Title: Chlorocebus sabaeus COA7, Cytochrome c oxidase assembly factor 7 (putative)

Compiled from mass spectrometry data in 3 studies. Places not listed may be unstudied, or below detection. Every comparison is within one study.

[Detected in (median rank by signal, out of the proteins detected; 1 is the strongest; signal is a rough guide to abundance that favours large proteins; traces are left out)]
- Vero E6 cells (Chlorocebus sabaeus with Severe acute respiratory syndrome coronavirus 2) [#1800 of 5200 (2 studies, 1200 to 2300)]
- Vero E6 cells [#1900 of 5100 (2 studies, 1600 to 2200)]
- COS-7 cells [#3100 of 7900 (1 study)]